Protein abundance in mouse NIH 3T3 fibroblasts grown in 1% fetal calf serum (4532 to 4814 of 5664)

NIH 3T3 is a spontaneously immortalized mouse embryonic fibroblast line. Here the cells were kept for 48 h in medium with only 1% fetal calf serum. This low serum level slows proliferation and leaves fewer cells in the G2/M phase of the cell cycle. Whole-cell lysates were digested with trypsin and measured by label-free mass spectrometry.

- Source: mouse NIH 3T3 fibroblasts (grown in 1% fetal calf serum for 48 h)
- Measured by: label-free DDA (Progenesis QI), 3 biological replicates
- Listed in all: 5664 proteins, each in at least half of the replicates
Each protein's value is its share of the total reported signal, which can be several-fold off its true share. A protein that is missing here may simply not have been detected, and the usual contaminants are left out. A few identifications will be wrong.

- Exosc5 (Exosome complex component RRP46) [Q9CRA8]	3.3 ppm
- Lrba (Lipopolysaccharide-responsive and beige-like anchor protein) [Q9ESE1]	3.3 ppm
- Babam2 (BRISC and BRCA1-A complex member 2) [Q8K3W0]	3.3 ppm
- Kat2b (Histone acetyltransferase KAT2B) [Q9JHD1]	3.3 ppm
- Dnajc16 (DnaJ homolog subfamily C member 16) [Q80TN4]	3.3 ppm
- Pip5k1c (Phosphatidylinositol 4-phosphate 5-kinase type-1 gamma) [O70161]	3.3 ppm
- Mark2 (Serine/threonine-protein kinase MARK2) [Q05512]	3.3 ppm
- Gosr2 (Golgi SNAP receptor complex member 2) [O35166]	3.3 ppm
- Crebzf (CREB/ATF bZIP transcription factor) [Q91ZR3]	3.3 ppm
- Dtd1 (D-aminoacyl-tRNA deacylase 1) [Q9DD18]	3.3 ppm
- Magee1 (Melanoma-associated antigen E1) [Q6PCZ4]	3.3 ppm
- Pih1d1 (PIH1 domain-containing protein 1) [Q9CQJ2]	3.3 ppm
- Ccnb1 (G2/mitotic-specific cyclin-B1) [P24860]	3.3 ppm
- Lrch4 (Leucine-rich repeat and calponin homology domain-containing protein 4) [Q921G6]	3.3 ppm
- Agpat1 (1-acyl-sn-glycerol-3-phosphate acyltransferase alpha) [O35083]	3.3 ppm
- Rnf216 (E3 ubiquitin-protein ligase RNF216) [P58283]	3.3 ppm
- Gigyf1 (GRB10-interacting GYF protein 1) [Q99MR1]	3.3 ppm
- Mrpl10 (Large ribosomal subunit protein uL10m) [Q3TBW2]	3.3 ppm
- Ppip5k1 (Inositol hexakisphosphate and diphosphoinositol-pentakisphosphate kinase 1) [A2ARP1]	3.3 ppm
- Trip13 (Pachytene checkpoint protein 2 homolog) [Q3UA06]	3.3 ppm
- Surf4 (Surfeit locus protein 4) [Q64310]	3.3 ppm
- Matk (Megakaryocyte-associated tyrosine-protein kinase) [P41242]	3.3 ppm
- Slc39a8 (Metal cation symporter ZIP8) [Q91W10]	3.3 ppm
- Cert1 (Ceramide transfer protein) [Q9EQG9]	3.2 ppm
- Dcakd (Dephospho-CoA kinase domain-containing protein) [Q8BHC4]	3.2 ppm
- Peg3 (Paternally-expressed gene 3 protein) [Q3URU2]	3.2 ppm
- Ttc33 (Tetratricopeptide repeat protein 33) [Q9D6K7]	3.2 ppm
- Atg3 (Ubiquitin-like-conjugating enzyme ATG3) [Q9CPX6]	3.2 ppm
- Wdr81 (WD repeat-containing protein 81) [Q5ND34]	3.2 ppm
- Fkbp7 (Peptidyl-prolyl cis-trans isomerase FKBP7) [O54998]	3.2 ppm
- Rpia (Ribose-5-phosphate isomerase) [P47968]	3.2 ppm
- Unc119b (Protein unc-119 homolog B) [Q8C4B4]	3.2 ppm
- Tdp1 (Tyrosyl-DNA phosphodiesterase 1) [Q8BJ37]	3.2 ppm
- Rbsn (Rabenosyn-5) [Q80Y56]	3.2 ppm
- Lsm5 (U6 snRNA-associated Sm-like protein LSm5) [P62322]	3.2 ppm
- Sardh (Sarcosine dehydrogenase, mitochondrial) [Q99LB7]	3.2 ppm
- Cp (Ceruloplasmin) [Q61147]	3.2 ppm
- Zcchc7 (Zinc finger CCHC domain-containing protein 7) [B1AX39]	3.2 ppm
- Gstz1 (Maleylacetoacetate isomerase) [Q9WVL0]	3.2 ppm
- Tsr2 (Pre-rRNA-processing protein TSR2 homolog) [Q8C8T8]	3.2 ppm
- Pola2 (DNA polymerase alpha subunit B) [P33611]	3.2 ppm
- Tollip (Toll-interacting protein) [Q9QZ06]	3.2 ppm
- Ankrd52 (Serine/threonine-protein phosphatase 6 regulatory ankyrin repeat subunit C) [Q8BTI7]	3.2 ppm
- Xpo4 (Exportin-4) [Q9ESJ0]	3.2 ppm
- Casp6 (Caspase-6) [O08738]	3.2 ppm
- Gsdmd (Gasdermin-D) [Q9D8T2]	3.2 ppm
- Trim56 (E3 ubiquitin-protein ligase TRIM56) [Q80VI1]	3.2 ppm
- Utp6 (U3 small nucleolar RNA-associated protein 6 homolog) [Q8VCY6]	3.2 ppm
- Gpatch1 (G patch domain-containing protein 1) [Q9DBM1]	3.2 ppm
- Lin7b (Protein lin-7 homolog B) [O88951]	3.2 ppm
- Exosc8 (Exosome complex component RRP43) [Q9D753]	3.2 ppm
- Gtf2a1 (Transcription initiation factor IIA subunit 1) [Q99PM3]	3.2 ppm
- Pomp (Proteasome maturation protein) [Q9CQT5]	3.2 ppm
- Hsd17b8 ((3R)-3-hydroxyacyl-CoA dehydrogenase) [P50171]	3.2 ppm
- Naa30 (N-alpha-acetyltransferase 30) [Q8CES0]	3.1 ppm
- Fam168a (Protein FAM168A) [Q8BGZ2]	3.1 ppm
- Twf2 (Twinfilin-2) [Q9Z0P5]	3.1 ppm
- Cdk19 (Cyclin-dependent kinase 19) [Q8BWD8]	3.1 ppm
- Arl6ip6 (ADP-ribosylation factor-like protein 6-interacting protein 6) [Q8BH07]	3.1 ppm
- Nrbp1 (Nuclear receptor-binding protein) [Q99J45]	3.1 ppm
- Ndufb3 (NADH dehydrogenase [ubiquinone] 1 beta subcomplex subunit 3) [Q9CQZ6]	3.1 ppm
- Ebag9 (Receptor-binding cancer antigen expressed on SiSo cells) [Q9D0V7]	3.1 ppm
- Fam32a (Protein FAM32A) [Q9CR80]	3.1 ppm
- Lrig1 (Leucine-rich repeats and immunoglobulin-like domains protein 1) [P70193]	3.1 ppm
- Paip2b (Polyadenylate-binding protein-interacting protein 2B) [Q91W45]	3.1 ppm
- Rap2a (Ras-related protein Rap-2a) [Q80ZJ1]	3.1 ppm
- Slc7a6 (Y+L amino acid transporter 2) [Q8BGK6]	3.1 ppm
- Ephb3 (Ephrin type-B receptor 3) [P54754]	3.1 ppm
- Fam221a (Protein FAM221A) [Q8C790]	3.1 ppm
- Phc2 (Polyhomeotic-like protein 2) [Q9QWH1]	3.1 ppm
- Jtb (Protein JTB) [O88824]	3.1 ppm
- Ntan1 (Protein N-terminal asparagine amidohydrolase) [Q64311]	3.1 ppm
- Chmp4c (Charged multivesicular body protein 4c) [Q9D7F7]	3 ppm
- Ube3c (Ubiquitin-protein ligase E3C) [Q80U95]	3 ppm
- Scamp2 (Secretory carrier-associated membrane protein 2) [Q9ERN0]	3 ppm
- Zfp91 (E3 ubiquitin-protein ligase ZFP91) [Q62511]	3 ppm
- Mmp2 (72 kDa type IV collagenase) [P33434]	3 ppm
- Wdtc1 (WD and tetratricopeptide repeats protein 1) [Q80ZK9]	3 ppm
- Ate1 (Arginyl-tRNA--protein transferase 1) [Q9Z2A5]	3 ppm
- Scoc (Short coiled-coil protein) [Q78YZ6]	3 ppm
- Hrob (Homologous recombination OB-fold protein) [Q32P12]	3 ppm
- Znf787 (Zinc finger protein 787) [Q8BIF9]	3 ppm
- Timp1 (Metalloproteinase inhibitor 1) [P12032]	3 ppm
- Ecsit (Evolutionarily conserved signaling intermediate in Toll pathway, mitochondrial) [Q9QZH6]	3 ppm
- Plekhh2 (Pleckstrin homology domain-containing family H member 2) [Q8C115]	3 ppm
- Knstrn (Small kinetochore-associated protein) [Q9D9Z1]	3 ppm
- Senp1 (Sentrin-specific protease 1) [P59110]	3 ppm
- Crtap (Cartilage-associated protein) [Q9CYD3]	3 ppm
- Bin3 (Bridging integrator 3) [Q9JI08]	3 ppm
- Smpd4 (Sphingomyelin phosphodiesterase 4) [Q6ZPR5]	3 ppm
- Nrxn2 (Neurexin-2) [E9Q7X7]	3 ppm
- Polr2d (DNA-directed RNA polymerase II subunit RPB4) [Q9D7M8]	3 ppm
- Nmbr (Neuromedin-B receptor) [O54799]	3 ppm
- Mycbp (c-Myc-binding protein) [Q9EQS3]	3 ppm
- Csnk1a1 (Casein kinase I isoform alpha) [Q8BK63]	3 ppm
- Hif1an (Hypoxia-inducible factor 1-alpha inhibitor) [Q8BLR9]	3 ppm
- Zcchc24 (Zinc finger CCHC domain-containing protein 24) [B2RVL6]	3 ppm
- Slbp (Histone RNA hairpin-binding protein) [P97440]	2.9 ppm
- Sos1 (Son of sevenless homolog 1) [Q62245]	2.9 ppm
- Mettl3 (N(6)-adenosine-methyltransferase catalytic subunit METTL3) [Q8C3P7]	2.9 ppm
- Rsrc1 (Serine/Arginine-related protein 53) [Q9DBU6]	2.9 ppm
- Szrd1 (SUZ RNA-binding domain-containing) [Q6NXN1]	2.9 ppm
- Nebl (Nebulette) [Q0II04]	2.9 ppm
- Pigs (GPI-anchor transamidase component PIGS) [Q6PD26]	2.9 ppm
- Zpbp (Zona pellucida-binding protein 1) [Q62522]	2.9 ppm
- Atp6v0d1 (V-type proton ATPase subunit d 1) [P51863]	2.9 ppm
- Tmem258 (Dolichyl-diphosphooligosaccharide--protein glycosyltransferase subunit TMEM258) [P61166]	2.9 ppm
- Lactb2 (Endoribonuclease LACTB2) [Q99KR3]	2.9 ppm
- Ss18 (Protein SSXT) [Q62280]	2.9 ppm
- Dhcr24 (Delta(24)-sterol reductase) [Q8VCH6]	2.9 ppm
- Ndufb4 (NADH dehydrogenase [ubiquinone] 1 beta subcomplex subunit 4) [Q9CQC7]	2.9 ppm
- Znf346 (Zinc finger protein 346) [Q9R0B7]	2.9 ppm
- Crtc2 (CREB-regulated transcription coactivator 2) [Q3U182]	2.9 ppm
- Derpc (Decreased expression in renal and prostate cancer protein) [P0CG14]	2.9 ppm
- Atl2 (Atlastin-2) [Q6PA06]	2.9 ppm
- Lamtor4 (Ragulator complex protein LAMTOR4) [Q8CF66]	2.9 ppm
- Lpcat1 (Lysophosphatidylcholine acyltransferase 1) [Q3TFD2]	2.9 ppm
- Diaph3 (Protein diaphanous homolog 3) [Q9Z207]	2.9 ppm
- Cdc123 (Translation initiation factor eIF2 assembly protein) [Q8CII2]	2.9 ppm
- Rpp38 (Ribonuclease P protein subunit p38) [Q80UU2]	2.9 ppm
- Ndel1 (Nuclear distribution protein nudE-like 1) [Q9ERR1]	2.9 ppm
- Fam177a1 (Protein FAM177A1) [Q8BR63]	2.9 ppm
- Ogn (Mimecan) [Q62000]	2.9 ppm
- Nopchap1 (NOP protein chaperone 1) [Q9CX66]	2.9 ppm
- Cbl (E3 ubiquitin-protein ligase CBL) [P22682]	2.8 ppm
- Dhrs4 (Dehydrogenase/reductase SDR family member 4) [Q99LB2]	2.8 ppm
- Pxk (PX domain-containing protein kinase-like protein) [Q8BX57]	2.8 ppm
- Galnt1 (Polypeptide N-acetylgalactosaminyltransferase 1) [O08912]	2.8 ppm
- Rap2c (Ras-related protein Rap-2c) [Q8BU31]	2.8 ppm
- Ctbp2 (C-terminal-binding protein 2) [P56546]	2.8 ppm
- Mafg (Transcription factor MafG) [O54790]	2.8 ppm
- Cgrrf1 (Cell growth regulator with RING finger domain protein 1) [Q8BMJ7]	2.8 ppm
- Pias2 (E3 SUMO-protein ligase PIAS2) [Q8C5D8]	2.8 ppm
- Samd4a (Protein Smaug homolog 1) [Q8CBY1]	2.8 ppm
- Map3k3 (Mitogen-activated protein kinase kinase kinase 3) [Q61084]	2.8 ppm
- Timm10b (Mitochondrial import inner membrane translocase subunit Tim10 B) [Q9WV96]	2.8 ppm
- Cpd (Carboxypeptidase D) [O89001]	2.8 ppm
- Mrps24 (Small ribosomal subunit protein uS3m) [Q9CQV5]	2.8 ppm
- Riox1 (Ribosomal oxygenase 1) [Q9JJF3]	2.8 ppm
- Zfp42 (Zinc finger protein 42) [P22227]	2.8 ppm
- Casp7 (Caspase-7) [P97864]	2.8 ppm
- Etv3 (ETS translocation variant 3) [Q8R4Z4]	2.8 ppm
- Naa20 (N-alpha-acetyltransferase 20) [P61600]	2.8 ppm
- Cbx6 (Chromobox protein homolog 6) [Q9DBY5]	2.8 ppm
- Washc3 (WASH complex subunit 3) [Q9CR27]	2.8 ppm
- Nelfcd (Negative elongation factor D) [Q922L6]	2.8 ppm
- Ppp4c (Serine/threonine-protein phosphatase 4 catalytic subunit) [P97470]	2.8 ppm
- Klf16 (Krueppel-like factor 16) [P58334]	2.8 ppm
- Polr2k (DNA-directed RNA polymerases I, II, and III subunit RPABC4) [Q63871]	2.8 ppm
- Lamb2 (Laminin subunit beta-2) [Q61292]	2.8 ppm
- Usp30 (Ubiquitin carboxyl-terminal hydrolase 30) [Q3UN04]	2.8 ppm
- Adck5 (Uncharacterized aarF domain-containing protein kinase 5) [Q80V03]	2.8 ppm
- Tab1 (TGF-beta-activated kinase 1 and MAP3K7-binding protein 1) [Q8CF89]	2.8 ppm
- Golt1b (Vesicle transport protein GOT1B) [Q9CR60]	2.8 ppm
- Rel (Proto-oncogene c-Rel) [P15307]	2.7 ppm
- Prune1 (Exopolyphosphatase PRUNE1) [Q8BIW1]	2.7 ppm
- Mzt2 (Mitotic-spindle organizing protein 2) [Q9CQ25]	2.7 ppm
- Ntmt1 (N-terminal Xaa-Pro-Lys N-methyltransferase 1) [Q8R2U4]	2.7 ppm
- Bag1 (BAG family molecular chaperone regulator 1) [Q60739]	2.7 ppm
- Evl (Ena/VASP-like protein) [P70429]	2.7 ppm
- Slc25a11 (Mitochondrial 2-oxoglutarate/malate carrier protein) [Q9CR62]	2.7 ppm
- Pla2g15 (Lysosomal phospholipase A and acyltransferase) [Q8VEB4]	2.7 ppm
- Steep1 (STING ER exit protein) [Q8VDP2]	2.7 ppm
- Rab5b (Ras-related protein Rab-5B) [P61021]	2.7 ppm
- Ssu72 (RNA polymerase II subunit A C-terminal domain phosphatase SSU72) [Q9CY97]	2.7 ppm
- Q9CYI0 (Protein Njmu-R1)	2.7 ppm
- Spice1 (Spindle and centriole-associated protein 1) [Q8C804]	2.7 ppm
- Trabd (TraB domain-containing protein) [Q99JY4]	2.7 ppm
- Imp3 (U3 small nucleolar ribonucleoprotein protein IMP3) [Q921Y2]	2.7 ppm
- Vps28 (Vacuolar protein sorting-associated protein 28 homolog) [Q9D1C8]	2.7 ppm
- L3mbtl3 (Lethal(3)malignant brain tumor-like protein 3) [Q8BLB7]	2.7 ppm
- Fundc2 (FUN14 domain-containing protein 2) [Q9D6K8]	2.7 ppm
- Gabra2 (Gamma-aminobutyric acid receptor subunit alpha-2) [P26048]	2.7 ppm
- Slc44a2 (Choline transporter-like protein 2) [Q8BY89]	2.7 ppm
- Usf1 (Upstream stimulatory factor 1) [Q61069]	2.7 ppm
- Fcgrt (IgG receptor FcRn large subunit p51) [Q61559]	2.7 ppm
- Asrgl1 (Isoaspartyl peptidase/L-asparaginase) [Q8C0M9]	2.7 ppm
- Paip1 (Polyadenylate-binding protein-interacting protein 1) [Q8VE62]	2.7 ppm
- Cd81 (CD81 antigen) [P35762]	2.7 ppm
- Gabarap (Gamma-aminobutyric acid receptor-associated protein) [Q9DCD6]	2.7 ppm
- Cpne8 (Copine-8) [Q9DC53]	2.7 ppm
- Adgrl1 (Adhesion G protein-coupled receptor L1) [Q80TR1]	2.7 ppm
- Znf330 (Zinc finger protein 330) [Q922H9]	2.7 ppm
- Kansl3 (KAT8 regulatory NSL complex subunit 3) [A2RSY1]	2.7 ppm
- Vamp7 (Vesicle-associated membrane protein 7) [P70280]	2.7 ppm
- Dnmbp (Dynamin-binding protein) [Q6TXD4]	2.6 ppm
- Thoc7 (THO complex subunit 7 homolog) [Q7TMY4]	2.6 ppm
- Crbn (Protein cereblon) [Q8C7D2]	2.6 ppm
- Ubl7 (Ubiquitin-like protein 7) [Q91W67]	2.6 ppm
- Mtmr3 (Phosphatidylinositol-3,5-bisphosphate 3-phosphatase MTMR3) [Q8K296]	2.6 ppm
- Zbtb7a (Zinc finger and BTB domain-containing protein 7A) [O88939]	2.6 ppm
- Gins4 (DNA replication complex GINS protein SLD5) [Q99LZ3]	2.6 ppm
- Wdr73 (Integrator complex assembly factor WDR73) [Q9CWR1]	2.6 ppm
- Pbxip1 (Pre-B-cell leukemia transcription factor-interacting protein 1) [Q3TVI8]	2.6 ppm
- Rnf7 (RING-box protein 2) [Q9WTZ1]	2.6 ppm
- Lsm2 (U6 snRNA-associated Sm-like protein LSm2) [O35900]	2.6 ppm
- Reep5 (Receptor expression-enhancing protein 5) [Q60870]	2.6 ppm
- Mnt (Max-binding protein MNT) [O08789]	2.6 ppm
- Chmp1b1 (Charged multivesicular body protein 1B1) [Q99LU0]	2.6 ppm
- Exoc6b (Exocyst complex component 6B) [A6H5Z3]	2.6 ppm
- Paqr5 (Membrane progestin receptor gamma) [Q9DCU0]	2.6 ppm
- Dhrs7b (Dehydrogenase/reductase SDR family member 7B) [Q99J47]	2.6 ppm
- Klf12 (Krueppel-like factor 12) [O35738]	2.6 ppm
- Kif3b (Kinesin-like protein KIF3B) [Q61771]	2.6 ppm
- Pals1 (Protein PALS1) [Q9JLB2]	2.6 ppm
- Ift122 (Intraflagellar transport protein 122 homolog) [Q6NWV3]	2.6 ppm
- Ndufs3 (NADH dehydrogenase [ubiquinone] iron-sulfur protein 3, mitochondrial) [Q9DCT2]	2.6 ppm
- Xlr (X-linked lymphocyte-regulated protein PM1) [P05531]	2.6 ppm
- Cdc34 (Ubiquitin-conjugating enzyme E2 R1) [Q8CFI2]	2.6 ppm
- Med6 (Mediator of RNA polymerase II transcription subunit 6) [Q921D4]	2.6 ppm
- Gtf3c2 (General transcription factor 3C polypeptide 2) [Q8BL74]	2.6 ppm
- Rab3a (Ras-related protein Rab-3A) [P63011]	2.6 ppm
- Edem1 (ER degradation-enhancing alpha-mannosidase-like protein 1) [Q925U4]	2.5 ppm
- Ppp6c (Serine/threonine-protein phosphatase 6 catalytic subunit) [Q9CQR6]	2.5 ppm
- Abracl (Costars family protein ABRACL) [Q4KML4]	2.5 ppm
- Usp11 (Ubiquitin carboxyl-terminal hydrolase 11) [Q99K46]	2.5 ppm
- Armcx3 (Armadillo repeat-containing X-linked protein 3) [Q8BHS6]	2.5 ppm
- Bmp2k (BMP-2-inducible protein kinase) [Q91Z96]	2.5 ppm
- Cdca2 (Cell division cycle-associated protein 2) [Q14B71]	2.5 ppm
- Trim65 (E3 ubiquitin-protein ligase TRIM65) [Q8BFW4]	2.5 ppm
- Gatb (Glutamyl-tRNA(Gln) amidotransferase subunit B, mitochondrial) [Q99JT1]	2.5 ppm
- P10404 (MLV-related proviral Env polyprotein)	2.5 ppm
- Gins1 (DNA replication complex GINS protein PSF1) [Q9CZ15]	2.5 ppm
- Cuedc2 (CUE domain-containing protein 2) [Q9CXX9]	2.5 ppm
- Acsl5 (Long-chain-fatty-acid--CoA ligase 5) [Q8JZR0]	2.5 ppm
- Itm2b (Integral membrane protein 2B) [O89051]	2.5 ppm
- Ecd (Protein ecdysoneless homolog) [Q9CS74]	2.5 ppm
- Mrps12 (Small ribosomal subunit protein uS12m) [O35680]	2.5 ppm
- Prdm11 (PR domain-containing protein 11) [A2AGX3]	2.5 ppm
- Abt1 (Activator of basal transcription 1) [Q9QYL7]	2.5 ppm
- Kct2 (Keratinocyte-associated transmembrane protein 2) [Q8K201]	2.5 ppm
- Ciao1 (Probable cytosolic iron-sulfur protein assembly protein CIAO1) [Q99KN2]	2.5 ppm
- Timeless (Protein timeless homolog) [Q9R1X4]	2.5 ppm
- Rab4a (Ras-related protein Rab-4A) [P56371]	2.5 ppm
- Sipa1l2 (Signal-induced proliferation-associated 1-like protein 2) [Q80TE4]	2.5 ppm
- Plk1 (Serine/threonine-protein kinase PLK1) [Q07832]	2.5 ppm
- Col27a1 (Collagen alpha-1(XXVII) chain) [Q5QNQ9]	2.5 ppm
- Trim46 (Tripartite motif-containing protein 46) [Q7TNM2]	2.5 ppm
- Tle5 (TLE family member 5) [P63002]	2.5 ppm
- Wbp4 (WW domain-binding protein 4) [Q61048]	2.5 ppm
- Pimreg (Protein PIMREG) [Q8BFY7]	2.5 ppm
- Knop1 (Lysine-rich nucleolar protein 1) [Q9Z2Q2]	2.5 ppm
- Lrch3 (DISP complex protein LRCH3) [Q8BVU0]	2.5 ppm
- Cog3 (Conserved oligomeric Golgi complex subunit 3) [Q8CI04]	2.5 ppm
- Arl6ip4 (ADP-ribosylation factor-like protein 6-interacting protein 4) [Q9JM93]	2.5 ppm
- Mtbp (Mdm2-binding protein) [Q8BJS8]	2.5 ppm
- Bad (Bcl2-associated agonist of cell death) [Q61337]	2.5 ppm
- Abr (Active breakpoint cluster region-related protein) [Q5SSL4]	2.4 ppm
- Map3k1 (Mitogen-activated protein kinase kinase kinase 1) [P53349]	2.4 ppm
- Taf6l (TAF6-like RNA polymerase II p300/CBP-associated factor-associated factor 65 kDa subunit 6L) [Q8R2K4]	2.4 ppm
- Prcp (Lysosomal Pro-X carboxypeptidase) [Q7TMR0]	2.4 ppm
- Vrk2 (Serine/threonine-protein kinase VRK2) [Q8BN21]	2.4 ppm
- Dhx57 (Putative ATP-dependent RNA helicase DHX57) [Q6P5D3]	2.4 ppm
- Erlec1 (Endoplasmic reticulum lectin 1) [Q8VEH8]	2.4 ppm
- Igfbp6 (Insulin-like growth factor-binding protein 6) [P47880]	2.4 ppm
- Fbln1 (Fibulin-1) [Q08879]	2.4 ppm
- Shq1 (Protein SHQ1 homolog) [Q7TMX5]	2.4 ppm
- Tgfbr2 (TGF-beta receptor type-2) [Q62312]	2.4 ppm
- Mrpl53 (Large ribosomal subunit protein mL53) [Q9D1H8]	2.4 ppm
- Kiaa0513 (Uncharacterized protein KIAA0513) [Q8R0A7]	2.4 ppm
- Tubgcp6 (Gamma-tubulin complex component 6) [G5E8P0]	2.4 ppm
- Ppp1r35 (Protein phosphatase 1 regulatory subunit 35) [Q9D8C8]	2.4 ppm
- Frmd6 (FERM domain-containing protein 6) [Q8C0V9]	2.4 ppm
- Exoc1 (Exocyst complex component 1) [Q8R3S6]	2.4 ppm
- Pals2 (Protein PALS2) [Q9JLB0]	2.4 ppm
- Rabggtb (Geranylgeranyl transferase type-2 subunit beta) [P53612]	2.4 ppm
- Gypc (Glycophorin-C) [Q78HU7]	2.4 ppm
- Gpc6 (Glypican-6) [Q9R087]	2.4 ppm
- Med8 (Mediator of RNA polymerase II transcription subunit 8) [Q9D7W5]	2.4 ppm
- Ppp2r2c (Serine/threonine-protein phosphatase 2A 55 kDa regulatory subunit B gamma isoform) [Q8BG02]	2.4 ppm
- Taok3 (Serine/threonine-protein kinase TAO3) [Q8BYC6]	2.4 ppm
- Q922M7 (Ashwin)	2.4 ppm
- Jmjd6 (Bifunctional arginine demethylase and lysyl-hydroxylase JMJD6) [Q9ERI5]	2.4 ppm
- Nacc1 (Nucleus accumbens-associated protein 1) [Q7TSZ8]	2.4 ppm
- Srebf2 (Sterol regulatory element-binding protein 2) [Q3U1N2]	2.4 ppm
- Dph6 (Diphthine--ammonia ligase) [Q9CQ28]	2.4 ppm
- Znf740 (Zinc finger protein 740) [Q6NZQ6]	2.4 ppm
- Q5XFZ0 (UPF0711 protein C18orf21 homolog)	2.3 ppm
- Antkmt (Adenine nucleotide translocase lysine N-methyltransferase) [Q501J2]	2.3 ppm
- Ctdsp2 (Carboxy-terminal domain RNA polymerase II polypeptide A small phosphatase 2) [Q8BX07]	2.3 ppm
- Nup42 (Nucleoporin NUP42) [Q8CIC2]	2.3 ppm
- Stx8 (Syntaxin-8) [O88983]	2.3 ppm
- Cmtm4 (CKLF-like MARVEL transmembrane domain-containing protein 4) [Q8CJ61]	2.3 ppm